N-acetylglucosamine-1-phosphotransferase subunit gamma (GNPTG), Homo sapiens

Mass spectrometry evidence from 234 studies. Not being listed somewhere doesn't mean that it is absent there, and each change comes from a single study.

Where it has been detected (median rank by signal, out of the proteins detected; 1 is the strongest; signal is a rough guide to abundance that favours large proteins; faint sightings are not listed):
blastocyst  rank 450 of 5800 (1 study)
semen  rank 300 of 780 (1 study)
germinal vesicle oocytes  rank 910 of 6000 (1 study)
2-cell embryo  rank 920 of 6100 (1 study)
cerebrospinal fluid  rank 360 of 860 (22 studies, middle half 330 to 400)
tear fluid and conjunctival cells  rank 420 of 1100 (1 study)
surgical drain fluid  rank 520 of 1700 (1 study)
blood serum  rank 310 of 480 (3 studies, 280 to 450)
blood plasma  rank 370 of 610 (10 studies, middle half 350 to 390)
nucleus pulposus  rank 440 of 830 (1 study)
sweat  rank 460 of 920 (2 studies, 450 to 480)
aqueous humor  rank 610 of 1500 (2 studies, 470 to 750)
tear fluid  rank 840 of 2700 (6 studies, 310 to 2100)
amniotic fluid  rank 700 of 1700 (2 studies, 600 to 800)
macrophages  rank 1100 of 3900 (1 study)
sputum  rank 880 of 1900 (2 studies, 600 to 1200)
drain fluid  rank 760 of 1300 (1 study)
H4 cells  rank 1800 of 5100 (1 study)
bone marrow plasma cells  rank 1900 of 3900 (1 study)
Flp-In 293 cells  rank 2700 of 7700 (1 study)
urine  rank 1500 of 2400 (2 studies, 1400 to 1700)
iPSC-derived macrophages  rank 2300 of 5300 (3 studies, 1800 to 3000)
IMR-90 cells  rank 2800 of 7500 (1 study)
pleura  rank 2500 of 5500 (1 study)
induced hepatocytes  rank 2600 of 5900 (1 study)
endothelial colony forming cells  rank 3200 of 8300 (1 study)
SNU-423 cells  rank 2900 of 6600 (1 study)
brain  rank 2900 of 6300 (1 study)
monocyte-derived macrophages  rank 2700 of 5800 (5 studies, 2100 to 3700)
iPSC-derived astrocytes  rank 3000 of 6900 (2 studies, 2000 to 4100)
RCC4 cells  rank 2900 of 6300 (1 study)
granulosa cells  rank 2500 of 4600 (2 studies, 2100 to 3000)
MNT-1 cells  rank 2900 of 5800 (2 studies, 2000 to 3800)
451Lu cells  rank 2500 of 4000 (1 study)
bile duct  rank 2800 of 4600 (1 study)
TT cells  rank 3700 of 8100 (1 study)
EBC-1 cells  rank 3600 of 7100 (1 study)
carotid atherosclerotic plaque  rank 2900 of 4400 (1 study)
microglia  rank 3700 of 7200 (1 study)
dermal fibroblasts  rank 3800 of 7500 (2 studies, 2500 to 5100)
sperm  rank 3300 of 5600 (2 studies, 1600 to 5000)
Hs 578T cells  rank 3300 of 5500 (1 study)
cholangiocytes  rank 3800 of 7500 (1 study)
aortic smooth muscle cells  rank 3200 of 5300 (1 study)
colon  rank 3100 of 4800 (1 study)
THP-1 macrophages  rank 3300 of 5500 (2 studies, 3200 to 3400)
H441 cells  rank 3900 of 7700 (2 studies, 3900 to 4000)
OPM-2 cells  rank 4100 of 8100 (1 study)
T47D cells  rank 3500 of 5900 (1 study)
LP-1 cells  rank 4100 of 8100 (1 study)
N/TERT-1 keratinocytes  rank 3800 of 6900 (1 study)
PEO1 cells  rank 3700 of 6300 (1 study)
BT-474 cells  rank 3200 of 4800 (1 study)
BT-549 cells  rank 3200 of 4800 (1 study)
colon goblet cells  rank 3900 of 6800 (1 study)
pancreatic islets  rank 3900 of 6900 (1 study)
PC-3 cells  rank 4100 of 7500 (3 studies, 3800 to 4900)
HMC3 cells  rank 4300 of 8100 (2 studies, 3100 to 5500)
breast tumor  rank 3400 of 4900 (1 study)
VCaP cells  rank 4100 of 7100 (1 study)
renal proximal tubular epithelial cells  rank 3900 of 6400 (1 study)
synovial membrane  rank 4200 of 7000 (1 study)
mesenchymal stem cells  rank 4100 of 6800 (1 study)
renal proximal tubular epithelial cells (Homo sapiens with BK polyomavirus)  rank 4000 of 6400 (1 study)
substantia nigra  rank 3600 of 5200 (1 study)
differentiated neural progenitor cells  rank 3900 of 5900 (1 study)
SU.86.86 cells  rank 4500 of 7900 (1 study)
LS174T cells  rank 3900 of 6000 (1 study)
KM12C cells  rank 4200 of 6800 (1 study)
MV4-11 cells  rank 4400 of 7400 (1 study)
HepG2 cells  rank 4000 of 6200 (4 studies, 2800 to 5500)
embryonic stem cells  rank 4400 of 7200 (1 study)
iPSC-derived cardiomyocytes  rank 5400 of 11000 (1 study)
skin fibroblasts  rank 4400 of 7300 (2 studies, 3000 to 5900)
intestinal organoid monolayers  rank 4100 of 6300 (1 study)
lung tumor  rank 4300 of 6800 (2 studies, 4200 to 4400)
colorectal cancer organoids  rank 4200 of 6400 (1 study)
K029A cells  rank 4300 of 6600 (1 study)
MDA-MB-231 cells  rank 4600 of 7500 (2 studies, 3700 to 5500)
luminal progenitor cells  rank 4000 of 5800 (1 study)
SK-MEL-28 cells  rank 5500 of 11000 (1 study)
WM239A cells  rank 4500 of 7100 (1 study)
prostate cancer cells  rank 5300 of 9600 (1 study)
Huh7 cells  rank 5400 of 9800 (3 studies, 3500 to 7000)
BE(2)-C cells  rank 4700 of 7400 (1 study)
intestinal organoid monolayers (Homo sapiens with microbial community)  rank 4400 of 6300 (1 study)
MCF-7 cells  rank 4700 of 7200 (3 studies, 3500 to 4900)
KYSE-270 cells  rank 5000 of 8300 (1 study)
THP-1 cells  rank 4500 of 6600 (2 studies, 4300 to 4800)
exocrine pancreas  rank 4600 of 6700 (1 study)
organotypic epidermis  rank 4600 of 6700 (1 study)
patient-derived tumoroids  rank 4600 of 6600 (1 study)
Merkel cell carcinoma xenograft tumor (Homo sapiens with Mus musculus)  rank 5800 of 11000 (1 study)
head and neck squamous cell carcinoma tumor  rank 5500 of 9200 (1 study)
LNCaP cells  rank 5400 of 8800 (1 study)
CD4+ T cells  rank 5000 of 7700 (1 study)
PANC-1 cells  rank 5000 of 7600 (2 studies, 4200 to 5700)
KM12 cells  rank 4700 of 6700 (1 study)
skin organoid epidermis  rank 4800 of 7100 (1 study)
HFFF2 cells (Homo sapiens with Human betaherpesvirus 5)  rank 4800 of 6800 (1 study)
SW1463 cells  rank 5400 of 8600 (1 study)
MCF7 and T47D cells  rank 5000 of 7400 (1 study)
induced pluripotent stem cells  rank 5400 of 8700 (4 studies, 2000 to 6400)
ovarian tumor  rank 5500 of 8900 (1 study)
melanoma cells  rank 5100 of 7400 (1 study)
JJN-3 cells  rank 5400 of 8400 (1 study)
fibroblasts  rank 5200 of 7600 (1 study)
colon organoids  rank 5200 of 7500 (1 study)
A549 cells  rank 5300 of 7900 (2 studies, 4400 to 6300)
HT-1080 cells  rank 5500 of 8500 (2 studies, 5400 to 5700)
D283 Med cells  rank 5900 of 9600 (1 study)
hTERT RPE-1 cells  rank 5400 of 7800 (2 studies, 4900 to 5800)
HEK293 cells  rank 5500 of 8200 (4 studies, 4900 to 7300)
colorectal tumor  rank 6100 of 10000 (1 study)
lymphoma cell lines  rank 5900 of 9100 (1 study)
PSN1 cells  rank 5800 of 8900 (1 study)
SH-SY5Y cells  rank 5600 of 8400 (1 study)
HFFF-TERT fibroblasts (Homo sapiens with Human betaherpesvirus 5)  rank 5400 of 7800 (1 study)
SK-MEL-2 cells  rank 5500 of 8000 (1 study)
embryoid bodies  rank 6100 of 9500 (1 study)
kidney tubular epithelial cells  rank 6200 of 9200 (1 study)
MDA-MB-468 cells  rank 6700 of 11000 (1 study)
lung  rank 6600 of 9800 (2 studies, 6000 to 7200)
NCI-H660 cells  rank 6500 of 9500 (1 study)
LS180 cells  rank 7100 of 11000 (1 study)

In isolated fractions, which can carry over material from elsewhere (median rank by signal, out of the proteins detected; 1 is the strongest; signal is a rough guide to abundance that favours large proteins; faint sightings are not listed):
cerebrospinal fluid, bead-enriched fraction  rank 150 of 880 (1 study)
MIA PaCa-2 cells, culture medium  rank 210 of 1100 (1 study)
blood serum, depleted of abundant proteins  rank 190 of 750 (2 studies, 120 to 270)
U2OS cells, mitochondrial membranes  rank 430 of 3600 (1 study)
mesenchymal stromal cells, extracellular vesicles  rank 340 of 2200 (1 study)
PANC-1 cells, culture medium  rank 270 of 1200 (1 study)
iPSC-derived cardiomyocytes, culture medium  rank 350 of 1500 (1 study)
blood plasma, depleted of abundant proteins  rank 330 of 1300 (4 studies, 210 to 500)
metastatic melanoma tissue, extracellular vesicles  rank 750 of 6000 (1 study)
urine, extracellular vesicles  rank 540 of 2700 (3 studies, 480 to 740)
iPSC-derived astrocytes, culture medium  rank 610 of 3100 (1 study)
ASC52telo cells, extracellular vesicles  rank 700 of 3700 (1 study)
adipocytes, culture medium  rank 470 of 1600 (1 study)
brain microvascular endothelial cells, extracellular vesicles  rank 680 of 2900 (1 study)
BxPC-3 cells, culture medium  rank 660 of 2600 (1 study)
colorectal cancer organoids, culture medium  rank 920 of 3700 (1 study)
HBEC34-KT cells, culture medium  rank 1400 of 5000 (1 study)

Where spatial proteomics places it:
nucleus (UniProt gives secreted and Golgi)  NCI-H1568 cells
golgi apparatus  HEK293 cells
endoplasmic reticulum (UniProt gives secreted and Golgi)  THP-1 cells
Golgi apparatus  iNeurons
plasma membrane  A549 cells

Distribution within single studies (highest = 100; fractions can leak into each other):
prostate cancer cell lines 100, skin cancer cell lines 88, biliary tract cancer cell lines 86, autonomic ganglia cancer cell lines 85, down to stomach cancer cell lines 49
HCC70 cells 100, HCC1937 cells 82, SK-BR-3 cells 77, LCC2 cells 77, down to HCC1187 cells 54
T47D cells 100, HCC38 cells 73, HCC1419 cells 70, MDA-MB-157 cells 54, down to CAL-51 cells 42
SK-MEL-3 cells 100, SH-4 cells 84, G-361 cells 78, SK-MEL-1 cells 43, down to A375 cells 14
BE-13 cells 100, PEER cells 92, NALM-16 cells 76, MOLT-13 cells 62, down to COG-LL-402h cells 32
TT cells 100, SU.86.86 cells 58, KYSE-270 cells 42, COR-L24 cells 20

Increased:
6 Gy irradiation (48 h) vs untreated, in PBRM1 knockout cells — human 1BR3-hTERT immortalized fibroblasts — 1.5x (n=2)
vemurafenib (24 h) vs untreated — human A375 melanoma cells — 1.8x (n=3)
0.1% blood spike-in vs no blood — cerebrospinal fluid from human donors — 18x (n=4)
1% blood spike-in vs no blood — cerebrospinal fluid from human donors — 170x (n=4)
Torin plus ATR inhibitor vs Torin alone — cultured human cells (FamC set) — 1.8x (n=4)
Torin vs DMSO — cultured human cells (FamB set) — 1.3x (n=4)
Torin plus ATR inhibitor vs Torin alone — cultured human cells (FamB set) — 1.6x (n=4)
embryoid body differentiation vs undifferentiated stem cells — embryoid bodies differentiated from human HS980 embryonic stem cells vs human HS980 embryonic stem cells — 1.4x (n=3)
gefitinib-resistant HCC827/GR vs parental HCC827 — human HCC827 lung adenocarcinoma cells — 1.6x (n=3)
HCMV infection (72 h) vs mock, in wild-type cells — human HFF-1 foreskin fibroblasts — 1.9x (n=4)
elesclomol with CuCl2 vs vehicle (DMSO) — human HT-1080 fibrosarcoma cells — 1.5x (n=3)
PHD2 and GSTP1 double knockout vs control — human HT29 colorectal cancer cells — 1.9x (n=3)
ionizing radiation-induced senescence vs proliferating cells — human hTERT RPE-1 retinal pigment epithelial cells — 1.6x (n=4)
differentiation time point 10 vs time point 1 — human iPSC-derived NGN2-induced glutamatergic neurons — 6.5x (n=2)
day 2 vs day 0 of neuronal differentiation — H9 human embryonic stem cells differentiating into induced neurons by NGN2 induction — 1.6x (n=2)
day 4 vs day 0 of neuronal differentiation — H9 human embryonic stem cells differentiating into induced neurons by NGN2 induction — 1.8x (n=2)
day 6 vs day 0 of neuronal differentiation — H9 human embryonic stem cells differentiating into induced neurons by NGN2 induction — 1.7x (n=2)
day 8 vs day 0 of neuronal differentiation — H9 human embryonic stem cells differentiating into induced neurons by NGN2 induction — 2.1x (n=2); this study has 2 more such comparisons
day 14 of neuronal induction vs undifferentiated iPSCs — human iPSC-derived cells carrying doxycycline-inducible NGN2, cultured feeder-free — 1.6x (n=3)
day 7 of differentiation vs day 0 iPSCs — human Ff-I01 iPSCs differentiated into hepatocyte-like cells in 2D culture — 1.4x (n=3)
day 11 of differentiation vs day 0 iPSCs — human Ff-I01 iPSCs differentiated into hepatocyte-like cells in 2D culture — 1.7x (n=3)
day 13 of differentiation vs day 0 iPSCs — human Ff-I01 iPSCs differentiated into hepatocyte-like cells in 2D culture — 2.8x (n=3)
day 17 of differentiation vs day 0 iPSCs — human Ff-I01 iPSCs differentiated into hepatocyte-like cells in 2D culture — 3.4x (n=2)
day 21 of differentiation vs day 0 iPSCs — human Ff-I01 iPSCs differentiated into hepatocyte-like cells in 2D culture — 3.3x (n=3)
TGFb1 (20 ng/ml, 5 h) vs untreated, both with control siRNA — conditioned medium of immortalized Duchenne muscular dystrophy human myotubes — 2.9x (n=3)
TGFb1 (20 ng/ml, 5 h) vs untreated, both with SETDB1 knockdown — conditioned medium of immortalized Duchenne muscular dystrophy human myotubes — 2.8x (n=3)
JWJ-01-306 (5 days) vs DMSO — human pancreatic ductal adenocarcinoma cells — 1.7x (n=3)
500 nM brequinar (7 days) vs DMSO — human PaTu-8902 pancreatic cancer cells — 1.8x (n=3)
5 uM brequinar (7 days) vs DMSO — human PaTu-8902 pancreatic cancer cells — 1.4x (n=3)
5 uM brequinar (24 h) vs DMSO — human PaTu-8988T pancreatic cancer cells — 1.3x (n=3)
PC3 prostate cancer cells vs benign RWPE-1 cells, both in MEM — human PC3 prostate cancer cells vs human RWPE-1 benign prostate epithelial cells — 2.3x (n=3)
day 3 vs day 0 of neuronal induction, 2D culture — human ReNcell neural stem cells differentiated into neurons — 1.7x (n=2)
day 8 vs day 0 of neuronal induction, 2D culture — human ReNcell neural stem cells differentiated into neurons — 2x (n=2)
day 18 vs day 0 of neuronal induction, 2D culture — human ReNcell neural stem cells differentiated into neurons — 1.9x (n=2)
day 3 vs day 0 of neuronal induction, 3D culture — human ReNcell neural stem cells differentiated into neurons — 1.4x (n=2); this study has 2 more such comparisons
12 h after enzymatic dissociation vs undissociated monolayer — human induced pluripotent stem cell-derived retinal pigment epithelium monolayers — 1.8x (n=3)
48 h after enzymatic dissociation vs undissociated monolayer — human induced pluripotent stem cell-derived retinal pigment epithelium monolayers — 1.9x (n=3)
differentiation for 10 days vs undifferentiated, wild type — human SH-SY5Y neuroblastoma cells — 1.7x (n=3)
PMA-differentiated M0 macrophages vs undifferentiated THP-1 monocytes — PMA-differentiated human THP-1 macrophages vs human THP-1 cells — 1.7x (n=3)
TBXT-inhibiting DARPin D4 vs control DARPin E3_5, both with IGFBP3 knockout — human UM-Chor1 chordoma cells expressing Cas9 — 2.5x (n=3)
1 nM R1881 for 28 h vs DMSO — human VCaP prostate cancer cells after 2 days in hormone-deprived medium — 1.5x (n=3)

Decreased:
ITM2B knockdown vs control — migrasomes purified from human 786-O renal carcinoma cells — 9x (n=3)
about 31-33 weeks vs about 20 weeks of gestation — albumin-depleted amniotic fluid from pregnant women — 1.4x (n=7)
LPS (24 h) vs untreated — differentiated polarized monolayers of human ARPE-19 cells — 1.4x (n=3)
osteogenic induction for 14 days vs growth medium (day 0), control shRNA cells — human ASC/TERT1 adipose-derived mesenchymal stem cells carrying a control shRNA vector — 1.8x (n=3)
4 months after COVID-19 vs acute phase — serum from human adults depleted of abundant proteins — 1.8x (n=16)
SARS-CoV-2 infection (24 h) vs mock — human Calu-3 cells — 1.6x (n=3)
3D bioreactor vs 2D plate culture, exomeres — conditioned medium of human DiFi colorectal cancer cells — quantified only in Exomere 2D (n=3)
V8 protease (24 h) vs vehicle control — culture medium of human HaCaT keratinocytes — 4.6x (n=5)
chronic BRAF-inhibitor resistant vs parental, both DMSO-treated — human K029A melanoma cells — 3.7x (n=3)
MYLIP knockdown vs non-targeting control — lysosomes isolated by Lyso-IP from human K562 CRISPRi cells (total lysosomal extract) — 1.3x (n=3)
E6 medium (no FGF2 or TGFβ, 48 h) vs E8 medium — conditioned culture medium of human Man-13 embryonic stem cells — 3.2x (n=4)
palbociclib (7 days) vs DMSO — serum-free culture medium of human MDA-MB-231 breast cancer cells — 1.5x (n=3)
postoperative leakage vs no leakage, day 1 after surgery — postoperative abdominal drain fluid from patients after pancreatic surgery — 1.7x (n=14)
postoperative leakage vs no leakage, day 3 after surgery — postoperative abdominal drain fluid from patients after pancreatic surgery — 2x (n=14)
MVA infection (12 h) vs mock-infected (12 h) — PMA-differentiated human THP-1 macrophages — 1.7x (n=2)
MVA infection with cytosine arabinoside (12 h) vs mock-infected (12 h) — PMA-differentiated human THP-1 macrophages — 2x (n=2)

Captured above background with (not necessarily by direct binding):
StcE E447D pull-down vs unenriched lysate — StcE E447D mucin pull-downs from human SK-BR-3 breast cancer cell lysate vs human SK-BR-3 breast cancer cell lysate — 1300x (n=3)

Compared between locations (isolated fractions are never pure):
exomeres vs extracellular vesicle pellet, 2D culture — conditioned medium of human DiFi colorectal cancer cells — quantified only in Exomere 2D (n=3)
supermeres vs extracellular vesicle pellet, 2D culture — conditioned medium of human DiFi colorectal cancer cells — quantified only in Supermere 2D (n=3)